**Toxoplasma gondii TGGT1_219800 (Vacuolar proton pump subunit B)**

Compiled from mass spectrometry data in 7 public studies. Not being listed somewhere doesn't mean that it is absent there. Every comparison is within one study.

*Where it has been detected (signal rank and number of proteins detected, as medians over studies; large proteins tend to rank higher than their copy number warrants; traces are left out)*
• tachyzoites [#270 of 4400 (3 studies, 260 to 370)]
• cultured cells [#270 of 2600 (1 study)]

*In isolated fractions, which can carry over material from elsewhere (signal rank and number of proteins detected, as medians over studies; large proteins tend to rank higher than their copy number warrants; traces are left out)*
• tachyzoites, secreted proteins [#180 of 610 (1 study)]

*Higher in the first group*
• cultured human cells; Toxoplasma gondii infection vs uninfected: 1.9-fold (n=6)

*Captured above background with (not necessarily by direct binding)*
• anti-HA immunoprecipitations from Toxoplasma gondii tachyzoites; SDHB-HA pull-down vs QCR2-HA pull-down: 2.2-fold (n=4)